Ctcf – Transcriptional repressor CTCF in Rattus norvegicus

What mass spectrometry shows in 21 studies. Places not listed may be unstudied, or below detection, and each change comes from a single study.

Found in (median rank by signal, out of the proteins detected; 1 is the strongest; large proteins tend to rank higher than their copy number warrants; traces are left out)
* R28 cells — #490 of 4200 (1 study)
* thymus — #520 of 3800 (1 study)
* ependymal cells — #620 of 1100 (1 study)
* INS-1E cells — #2300 of 10000 (1 study)
* INS-1 832/13 cells — #1400 of 3200 (1 study)
* INS-1 cells — #2000 of 5000 (1 study)
* neurointermediate lobe of pituitary — #2400 of 7400 (2 studies, 2300 to 2500)
* spleen — #1500 of 2600 (1 study)
* primitive heart tube — #2700 of 7100 (1 study)
* cardiomyocyte-neuron co-culture — #1700 of 2500 (1 study)
* heart primordium — #3000 of 7200 (1 study)
* heart — #3100 of 6700 (1 study)
* oligodendrocyte precursor cells — #2400 of 3400 (1 study)
* lung — #3600 of 7600 (2 studies, 2900 to 4300)
* atrial cardiomyocytes — #2900 of 4400 (1 study)
* NR8383 cells — #3500 of 6000 (1 study)
* bone marrow mesenchymal stromal cells — #4100 of 7300 (1 study)
* glomerulus — #3900 of 6200 (1 study)
* kidney — #4000 of 6500 (2 studies, 3500 to 4600)

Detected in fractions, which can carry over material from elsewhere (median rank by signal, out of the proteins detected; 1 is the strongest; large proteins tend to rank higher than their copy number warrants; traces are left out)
* INS-1E cells, nucleus — #1100 of 9300 (1 study)
* INS-1E cells, membranes — #2500 of 9300 (1 study)

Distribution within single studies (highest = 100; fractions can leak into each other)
* fractions of INS-1E cells: nucleus 100, whole 27, membranes 21, cytoplasm 3

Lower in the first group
* membrane-enriched fraction of rat L6 myoblast cell line differentiated into myotubes | 7-day myotubes vs undifferentiated myoblasts | 1.4x (n=3)

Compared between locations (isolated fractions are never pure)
* Rattus norvegicus INS-1E cells | cytoplasm vs total lysate | 13x lower (n=3)
* Rattus norvegicus INS-1E cells | membrane fraction vs total lysate | 1.5x lower (n=3)
* Rattus norvegicus INS-1E cells | nucleus vs total lysate | 3.5x higher (n=3)